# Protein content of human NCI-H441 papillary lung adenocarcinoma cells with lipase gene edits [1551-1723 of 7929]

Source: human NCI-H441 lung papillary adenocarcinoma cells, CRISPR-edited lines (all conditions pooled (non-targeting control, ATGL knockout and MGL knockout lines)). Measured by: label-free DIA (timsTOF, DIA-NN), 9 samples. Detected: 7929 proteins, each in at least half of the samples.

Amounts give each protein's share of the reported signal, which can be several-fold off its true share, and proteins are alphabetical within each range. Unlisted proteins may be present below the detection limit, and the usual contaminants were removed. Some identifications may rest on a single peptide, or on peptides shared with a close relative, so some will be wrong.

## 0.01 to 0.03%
AAK1 (AP2-associated protein kinase 1) [Q2M2I8]; ABHD10 (Palmitoyl-protein thioesterase ABHD10, mitochondrial) [Q9NUJ1]; ACBD3 (Golgi resident protein GCP60) [Q9H3P7]; ACOT13 (Acyl-coenzyme A thioesterase 13) [Q9NPJ3]; ACTA1 (Actin, alpha skeletal muscle) [P68133]; ACY1 (Aminoacylase-1) [Q03154]; ADRM1 (Proteasomal ubiquitin receptor ADRM1) [Q16186]; ADSL (Adenylosuccinate lyase) [P30566]; AHCYL1 (S-adenosylhomocysteine hydrolase-like protein 1) [O43865]; AP1S1 (AP-1 complex subunit sigma-1A) [P61966]; ARHGEF16 (Rho guanine nucleotide exchange factor 16) [Q5VV41]; ARL2 (ADP-ribosylation factor-like protein 2) [P36404]; ASL (Argininosuccinate lyase) [P04424]; ATP6V1B2 (V-type proton ATPase subunit B, brain isoform) [P21281]; ATP6V1F (V-type proton ATPase subunit F) [Q16864].
ATXN2 (Ataxin-2) [Q99700]; BCCIP (BRCA2 and CDKN1A-interacting protein) [Q9P287]; CASP3 (Caspase-3) [P42574]; CASP8 (Caspase-8) [Q14790]; CBX1 (Chromobox protein homolog 1) [P83916]; CDK5 (Cyclin-dependent kinase 5) [Q00535]; CDK5RAP3 (CDK5 regulatory subunit-associated protein 3) [Q96JB5]; CFDP1 (Craniofacial development protein 1) [Q9UEE9]; CHD4 (Chromodomain-helicase-DNA-binding protein 4) [Q14839]; CHORDC1 (Cysteine and histidine-rich domain-containing protein 1) [Q9UHD1]; CLDN3 (Claudin-3) [O15551]; CLUH (Clustered mitochondria protein homolog) [O75153]; COPS3 (COP9 signalosome complex subunit 3) [Q9UNS2]; COPS6 (COP9 signalosome complex subunit 6) [Q7L5N1]; CSNK1A1 (Casein kinase I isoform alpha) [P48729].
CSNK2A1 (Casein kinase II subunit alpha) [P68400]; CSNK2B (Casein kinase II subunit beta) [P67870]; CSTF2 (Cleavage stimulation factor subunit 2) [P33240]; CSTF3 (Cleavage stimulation factor subunit 3) [Q12996]; CTSS (Cathepsin S) [P25774]; DBN1 (Drebrin) [Q16643]; DCK (Deoxycytidine kinase) [P27707]; DDX19A (ATP-dependent RNA helicase DDX19A) [Q9NUU7]; DDX42 (ATP-dependent RNA helicase DDX42) [Q86XP3]; DDX46 (Probable ATP-dependent RNA helicase DDX46) [Q7L014]; DNPEP (Aspartyl aminopeptidase) [Q9ULA0]; DOCK9 (Dedicator of cytokinesis protein 9) [Q9BZ29]; DPY19L1 (Protein C-mannosyl-transferase DPY19L1) [Q2PZI1]; DRG1 (Developmentally-regulated GTP-binding protein 1) [Q9Y295]; DYNC1I2 (Cytoplasmic dynein 1 intermediate chain 2) [Q13409].
DYNC1LI1 (Cytoplasmic dynein 1 light intermediate chain 1) [Q9Y6G9]; DYNC1LI2 (Cytoplasmic dynein 1 light intermediate chain 2) [O43237]; EIF2B5 (Translation initiation factor eIF2B subunit epsilon) [Q13144]; EMD (Emerin) [P50402]; ENO3 (Beta-enolase) [P13929]; EPB41L1 (Band 4.1-like protein 1) [Q9H4G0]; ERGIC1 (Endoplasmic reticulum-Golgi intermediate compartment protein 1) [Q969X5]; FAHD2A (Oxaloacetate tautomerase FAHD2A, mitochondrial) [Q96GK7]; FARSA (Phenylalanine--tRNA ligase alpha subunit) [Q9Y285]; FKBP9 (Peptidyl-prolyl cis-trans isomerase FKBP9) [O95302]; GALK1 (Galactokinase) [P51570]; GALNT2 (Polypeptide N-acetylgalactosaminyltransferase 2) [Q10471]; GATD1 (Glutamine amidotransferase-like class 1 domain-containing protein 1) [Q8NB37]; GBE1 (1,4-alpha-glucan-branching enzyme) [Q04446]; GLRX (Glutaredoxin-1) [P35754].
GNA13 (Guanine nucleotide-binding protein subunit alpha-13) [Q14344]; GNAS (Guanine nucleotide-binding protein G(s) subunit alpha isoforms short) [P63092]; GNL1 (Guanine nucleotide-binding protein-like 1) [P36915]; GRB2 (Growth factor receptor-bound protein 2) [P62993]; GSPT1 (Eukaryotic peptide chain release factor GTP-binding subunit ERF3A) [P15170]; GTF3C1 (General transcription factor 3C polypeptide 1) [Q12789]; GTPBP4 (GTP-binding protein 4) [Q9BZE4]; HGS (Hepatocyte growth factor-regulated tyrosine kinase substrate) [O14964]; HIBADH (3-hydroxyisobutyrate dehydrogenase, mitochondrial) [P31937]; HK1 (Hexokinase-1) [P19367]; HMOX2 (Heme oxygenase 2) [P30519]; HSD17B4 (Peroxisomal multifunctional enzyme type 2) [P51659]; IDH2 (Isocitrate dehydrogenase [NADP], mitochondrial) [P48735]; IPO4 (Importin-4) [Q8TEX9]; ITPR3 (Inositol 1,4,5-trisphosphate-gated calcium channel ITPR3) [Q14573].
LAD1 (Ladinin-1) [O00515]; LAMC1 (Laminin subunit gamma-1) [P11047]; LAMC2 (Laminin subunit gamma-2) [Q13753]; LAMP1 (Lysosome-associated membrane glycoprotein 1) [P11279]; LAMTOR5 (Ragulator complex protein LAMTOR5) [O43504]; LSM14B (Protein LSM14 homolog B) [Q9BX40]; LSM8 (U6 snRNA-associated Sm-like protein LSm8) [O95777]; MACF1 (Microtubule-actin cross-linking factor 1, isoforms 1/2/3/4/5) [Q9UPN3]; MAD2L1 (Mitotic spindle assembly checkpoint protein MAD2A) [Q13257]; MCU (Calcium uniporter protein, mitochondrial) [Q8NE86]; ME1 (NADP-dependent malic enzyme) [P48163]; MRPL1 (Large ribosomal subunit protein uL1m) [Q9BYD6]; MRPL11 (Large ribosomal subunit protein uL11m) [Q9Y3B7]; MRPL23 (Large ribosomal subunit protein uL23m) [Q16540]; MRPL9 (Large ribosomal subunit protein bL9m) [Q9BYD2].
MRPS28 (Small ribosomal subunit protein bS1m) [Q9Y2Q9]; MRPS34 (Small ribosomal subunit protein mS34) [P82930]; MRPS7 (Small ribosomal subunit protein uS7m) [Q9Y2R9]; MTA2 (Metastasis-associated protein MTA2) [O94776]; MTX1 (Metaxin-1) [Q13505]; MYADM (Myeloid-associated differentiation marker) [Q96S97]; MYORG (Myogenesis-regulating glycosidase) [Q6NSJ0]; NAPRT (Nicotinate phosphoribosyltransferase) [Q6XQN6]; NDRG3 (Protein NDRG3) [Q9UGV2]; NDUFA10 (NADH dehydrogenase [ubiquinone] 1 alpha subcomplex subunit 10, mitochondrial) [O95299]; NELFA (Negative elongation factor A) [Q9H3P2]; NFATC2IP (NFATC2-interacting protein) [Q8NCF5]; NIPSNAP2 (Protein NipSnap homolog 2) [O75323]; NIT1 (Deaminated glutathione amidase) [Q86X76]; NOLC1 (Nucleolar and coiled-body phosphoprotein 1) [Q14978].
NRM (Nurim) [Q8IXM6]; NUDCD2 (NudC domain-containing protein 2) [Q8WVJ2]; NUFIP2 (FMR1-interacting protein NUFIP2) [Q7Z417]; NUP50 (Nuclear pore complex protein Nup50) [Q9UKX7]; PDCD11 (Protein RRP5 homolog) [Q14690]; PDP1 ([Pyruvate dehydrogenase [acetyl-transferring]]-phosphatase 1, mitochondrial) [Q9P0J1]; PES1 (Pescadillo homolog) [O00541]; PIP4K2C (Phosphatidylinositol 5-phosphate 4-kinase type-2 gamma) [Q8TBX8]; PKN2 (Serine/threonine-protein kinase N2) [Q16513]; PLD3 (5'-3' exonuclease PLD3) [Q8IV08]; PLGRKT (Plasminogen receptor (KT)) [Q9HBL7]; PPID (Peptidyl-prolyl cis-trans isomerase D) [Q08752]; PPP4C (Serine/threonine-protein phosphatase 4 catalytic subunit) [P60510]; PRPF4 (U4/U6 small nuclear ribonucleoprotein Prp4) [O43172]; PRPF40A (Pre-mRNA-processing factor 40 homolog A) [O75400].
PRPF6 (Pre-mRNA-processing factor 6) [O94906]; PRPSAP2 (Phosphoribosyl pyrophosphate synthase-associated protein 2) [O60256]; PRXL2A (Peroxiredoxin-like 2A) [Q9BRX8]; PSMB4 (Proteasome subunit beta type-4) [P28070]; PSMB7 (Proteasome subunit beta type-7) [Q99436]; PTGES (Prostaglandin E synthase) [O14684]; PTPRJ (Receptor-type tyrosine-protein phosphatase eta) [Q12913]; PYCR2 (Pyrroline-5-carboxylate reductase 2) [Q96C36]; QPRT (Nicotinate-nucleotide pyrophosphorylase [carboxylating]) [Q15274]; RAB5B (Ras-related protein Rab-5B) [P61020]; REXO2 (Oligoribonuclease, mitochondrial) [Q9Y3B8]; RNF213 (E3 ubiquitin-protein ligase RNF213) [Q63HN8]; ROCK2 (Rho-associated protein kinase 2) [O75116]; RPE (Ribulose-phosphate 3-epimerase) [Q96AT9]; RPL37A (Large ribosomal subunit protein eL43) [P61513].
RPS6KA3 (Ribosomal protein S6 kinase alpha-3) [P51812]; RUFY1 (RUN and FYVE domain-containing protein 1) [Q96T51]; SAMM50 (Sorting and assembly machinery component 50 homolog) [Q9Y512]; SART1 (U4/U6.U5 tri-snRNP-associated protein 1) [O43290]; SCAMP1 (Secretory carrier-associated membrane protein 1) [O15126]; SCAMP3 (Secretory carrier-associated membrane protein 3) [O14828]; SEPHS1 (Selenide, water dikinase 1) [P49903]; SHMT1 (Serine hydroxymethyltransferase, cytosolic) [P34896]; SHPK (Sedoheptulokinase) [Q9UHJ6]; SLC7A5 (Large neutral amino acids transporter small subunit 1) [Q01650]; SMARCE1 (SWI/SNF-related matrix-associated actin-dependent regulator of chromatin subfamily E member 1) [Q969G3]; SNRPC (U1 small nuclear ribonucleoprotein C) [P09234]; SNW1 (SNW domain-containing protein 1) [Q13573]; SOD2 (Superoxide dismutase [Mn], mitochondrial) [P04179]; STK3 (Serine/threonine-protein kinase 3) [Q13188].
STUB1 (E3 ubiquitin-protein ligase CHIP) [Q9UNE7]; STX5 (Syntaxin-5) [Q13190]; SUPT6H (Transcription elongation factor SPT6) [Q7KZ85]; TBCK (TBC domain-containing protein kinase-like protein) [Q8TEA7]; TIMM44 (Mitochondrial import inner membrane translocase subunit TIM44) [O43615]; TMED5 (Transmembrane emp24 domain-containing protein 5) [Q9Y3A6]; TMEM205 (Transmembrane protein 205) [Q6UW68]; TMEM63A (Mechanosensitive cation channel TMEM63A) [O94886]; TOMM34 (Mitochondrial import receptor subunit TOM34) [Q15785]; TPR (Nucleoprotein TPR) [P12270]; UBAP2 (Ubiquitin-associated protein 2) [Q5T6F2]; UBE2E1 (Ubiquitin-conjugating enzyme E2 E1) [P51965]; UBE2E2 (Ubiquitin-conjugating enzyme E2 E2) [Q96LR5]; UBE2H (Ubiquitin-conjugating enzyme E2 H) [P62256]; UBE2Z (Ubiquitin-conjugating enzyme E2 Z) [Q9H832].
UBE4A (Ubiquitin conjugation factor E4 A) [Q14139]; UBXN1 (UBX domain-containing protein 1) [Q04323]; WASL (Actin nucleation-promoting factor WASL) [O00401]; WBP11 (WW domain-binding protein 11) [Q9Y2W2]; WDR18 (WD repeat-containing protein 18) [Q9BV38]; XPOT (Exportin-T) [O43592]; YTHDF2 (YTH domain-containing family protein 2) [Q9Y5A9]; ZFPL1 (Zinc finger protein-like 1) [O95159].